**Thioredoxin (Txn) in Rattus norvegicus**

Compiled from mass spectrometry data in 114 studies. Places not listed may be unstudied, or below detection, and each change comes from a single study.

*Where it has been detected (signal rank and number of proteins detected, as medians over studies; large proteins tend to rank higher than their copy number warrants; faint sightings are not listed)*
NR8383 cells	#36 of 3700 (2 studies, 12 to 60)
lung	#48 of 5100 (3 studies, 46 to 83)
thymus	#47 of 3800 (1 study)
spleen	#56 of 2600 (1 study)
cerebral cortex	#71 of 3900 (1 study)
NR8383 macrophages	#42 of 1300 (1 study)
astrocytes	#57 of 2200 (2 studies, 28 to 86)
glomerulus	#110 of 6200 (1 study)
trigeminal ganglion	#100 of 4800 (1 study)
PC12 cells	#90 of 3600 (3 studies, 86 to 130)
kidney	#110 of 4000 (6 studies, 61 to 260)
bronchoalveolar lavage fluid	#40 of 470 (1 study)
bone marrow mesenchymal stromal cells	#170 of 7300 (1 study)
primitive heart tube	#170 of 7100 (1 study)
urine	#91 of 1900 (1 study)
spinal cord	#160 of 5500 (4 studies, 120 to 230)
heart primordium	#200 of 7200 (1 study)
colon	#120 of 1800 (1 study)
RCS cells	#170 of 3400 (1 study)
blood	#120 of 1400 (1 study)
kidney tubules	#250 of 5900 (1 study)
cortical neurons	#220 of 4700 (1 study)
primary hepatocytes	#160 of 2200 (1 study)
saliva	#67 of 360 (1 study)
INS-1 cells	#270 of 5000 (1 study)
cultured neuronal cells	#300 of 6300 (1 study)
submandibular gland	#260 of 4700 (1 study)
INS-1 832/13 cells	#220 of 3200 (1 study)
INS-1E cells	#310 of 6300 (2 studies, 290 to 330)
ovary	#190 of 2400 (1 study)
liver	#240 of 3000 (14 studies, middle half 180 to 390)
heart left ventricle	#250 of 3300 (5 studies, 190 to 740)
cardiac fibroblasts	#230 of 2800 (1 study)
skeletal muscle	#250 of 2600 (2 studies, 210 to 290)
muscle	#190 of 1400 (1 study)
testis	#280 of 3000 (4 studies, 190 to 480)
medial amygdala	#350 of 4500 (1 study)
brain	#300 of 3200 (9 studies, middle half 240 to 500)
atrial cardiomyocytes	#360 of 4400 (1 study)
periodontal ligament	#140 of 600 (1 study)
hippocampus	#370 of 4200 (10 studies, middle half 300 to 630)
liver microtissues	#170 of 880 (1 study)
neocortex	#340 of 3300 (1 study)
neurointermediate lobe of pituitary	#510 of 7400 (2 studies, 440 to 580)
cardiomyocytes	#340 of 3000 (3 studies, 320 to 600)
C6 cells	#230 of 1100 (2 studies, 82 to 380)
lateral septum	#460 of 3800 (1 study)
plantaris muscle	#270 of 1100 (1 study)
right ventricle	#250 of 1000 (1 study)
ependymal cells	#270 of 1100 (1 study)
frontal cortex	#610 of 5800 (2 studies, 590 to 630)
tibialis anterior muscle	#230 of 640 (1 study)
spinal dorsal horn	#440 of 1700 (1 study)
heart ventricle	#510 of 2100 (1 study)
oligodendrocyte precursor cells	#720 of 3400 (1 study)
heart	#590 of 2100 (13 studies, middle half 290 to 850)
medial prefrontal cortex	#880 of 4500 (1 study)
cochlea	#600 of 2000 (1 study)
retina	#390 of 690 (1 study)
skin	#480 of 780 (1 study)
nucleus accumbens	#1400 of 5900 (2 studies, 760 to 2000)
visual cortex	#850 of 1900 (1 study)
Sertoli cells	#1300 of 4400 (1 study)
cardiomyocyte-neuron co-culture	#1200 of 2500 (1 study)
spermatids	#2000 of 4200 (1 study)
spermatocytes	#2100 of 4300 (1 study)

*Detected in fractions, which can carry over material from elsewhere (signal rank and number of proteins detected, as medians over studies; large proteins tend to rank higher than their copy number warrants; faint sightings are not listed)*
NR8383 macrophages, culture medium	#5 of 540 (1 study)
NR8383 cells, culture medium	#8 of 450 (1 study)
INS-1E cells, cytoplasm	#67 of 6800 (1 study)
cultured neuronal cells, culture medium	#74 of 2900 (1 study)
juxtamedullary renal cortex, depleted of abundant proteins	#94 of 1500 (1 study)
forebrain, nucleus	#77 of 850 (1 study)
outer renal cortex, depleted of abundant proteins	#100 of 1500 (1 study)
C6 cells, culture medium	#80 of 630 (1 study)
PC12 cells, culture medium	#200 of 1600 (2 studies, 140 to 260)
primary hepatocytes, culture medium	#140 of 720 (1 study)
liver, microsomes	#400 of 5400 (1 study)
striatum, membranes	#500 of 2400 (1 study)
frontal cortex, synaptosomes	#860 of 6700 (1 study)
hippocampus, synaptosomes	#510 of 1800 (1 study)
hippocampus, synaptoneurosomes	#890 of 3800 (1 study)

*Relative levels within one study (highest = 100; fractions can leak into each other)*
kidney 100, liver 89, lung 88, spleen 80, down to testis 27
kidney 100, lung 88, skeletal muscle 36, testis 25
kidney 100, liver 83, brain 47, testis 39
fractions of INS-1E cells: cytoplasm 100, whole 23, membranes 1, nucleus 1

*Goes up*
15 days vs day of myocardial infarction, untreated — heart tissue of rats — quantified only in MI day 15 (n=3)

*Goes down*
bile acid diet (1% w/w, 10 days) vs control diet — colonic epithelial cells isolated from male Wistar Munich rats — 1.5-fold (n=5)

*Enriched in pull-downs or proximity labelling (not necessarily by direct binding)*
AKAP2 immunoprecipitation vs control IgG — anti-AKAP2 immunoprecipitations from primary rat cardiac fibroblasts — 4.3-fold (n=3)

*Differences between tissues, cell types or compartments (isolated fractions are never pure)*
brain vs liver — Rattus norvegicus — 1.7-fold lower (n=3)
cytoplasm vs total lysate — Rattus norvegicus INS-1E cells — 3.3-fold higher (n=3)
membrane fraction vs total lysate — Rattus norvegicus INS-1E cells — 22-fold lower (n=3)
nucleus vs total lysate — Rattus norvegicus INS-1E cells — 18-fold lower (n=3)
liver vs brain — Rattus norvegicus — 2.3-fold higher (n=8, technical repeats)
leg muscle vs kidney — Rattus norvegicus — 2.5-fold lower (n=4)
testis vs liver, both fresh frozen — Rattus norvegicus — 2.2-fold lower (n=4)
testis vs kidney — Rattus norvegicus — 4-fold lower (n=4)